== ST 29:1;O;S ==

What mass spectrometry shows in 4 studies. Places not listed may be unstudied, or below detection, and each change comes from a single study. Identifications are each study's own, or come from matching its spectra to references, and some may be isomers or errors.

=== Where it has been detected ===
  liver (Mus musculus) | 2 studies
  blood plasma (Homo sapiens) | 1 study
  liver tumor (Mus musculus) | 1 study

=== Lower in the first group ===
  lauric acid-rich diet vs normal chow, both with vehicle [plasma of female mice with experimental autoimmune encephalomyelitis]: 6.6× (n=9)
  SART1 knockout liver tumors vs wild type liver, at 18 months [liver tumors of male Alb-Cre mice aged 18 months vs livers of male Alb-Cre mice aged 18 months]: 3.1× (n=3)